# Sus scrofa EIF2A (Eukaryotic translation initiation factor 2A)

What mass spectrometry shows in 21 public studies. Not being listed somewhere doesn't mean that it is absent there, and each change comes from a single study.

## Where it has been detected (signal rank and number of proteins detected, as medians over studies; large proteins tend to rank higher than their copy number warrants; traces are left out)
IPEC-J2 cells; no. 300 of 2000 (1 study)
IPEC-J2 cells (Sus scrofa with Salmonella enterica); no. 490 of 2100 (1 study)
pancreas; no. 1100 of 6500 (2 studies, 1000 to 1100)
stomach fundus; no. 820 of 2400 (1 study)
pancreatic ductal organoids; no. 1600 of 8300 (1 study)
liver; no. 1200 of 3700 (2 studies)
granulosa cells; no. 1300 of 4300 (1 study)
anterior pituitary cells; no. 1700 of 6400 (1 study)
kidney; no. 1200 of 3300 (1 study)
pituitary gland; no. 1800 of 6400 (1 study)
distal colon; no. 1400 of 3200 (1 study)
right ventricle; no. 1800 of 5000 (1 study)
cecum; no. 1600 of 3500 (1 study)
skeletal muscle; no. 1500 of 3000 (1 study)
left atrium; no. 2000 of 5200 (1 study)
ileum; no. 1600 of 3300 (1 study)
left ventricle; no. 2000 of 5000 (1 study)
right atrium; no. 2000 of 5200 (1 study)
peripheral blood mononuclear cells; no. 1600 of 2800 (1 study)
longissimus dorsi muscle; no. 2100 of 5100 (1 study)
lung; no. 2400 of 6100 (1 study)
lung; no. 2300 of 4600 (1 study)
airway leukocytes; no. 1700 of 2400 (1 study)
heart left ventricle; no. 2100 of 3500 (1 study)
proximal colon; no. 2100 of 3500 (1 study)
cerebral cortex; no. 2500 of 4600 (1 study)
jejunum; no. 2200 of 3500 (1 study)
caudate nucleus; no. 2700 of 5100 (1 study)
endometrium; no. 3100 of 5100 (1 study)